# Sus scrofa Ribosome biogenesis protein NOP53 (NOP53) [A0A8W4FHG1]

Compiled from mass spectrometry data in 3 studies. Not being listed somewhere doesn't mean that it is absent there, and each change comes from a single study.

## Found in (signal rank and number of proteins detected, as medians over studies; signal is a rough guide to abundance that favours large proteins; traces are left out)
  anterior pituitary cells [rank 4000 of 6400 (1 study)]
  pancreas [rank 4200 of 6900 (1 study)]
  pancreatic ductal organoids [rank 5300 of 8300 (1 study)]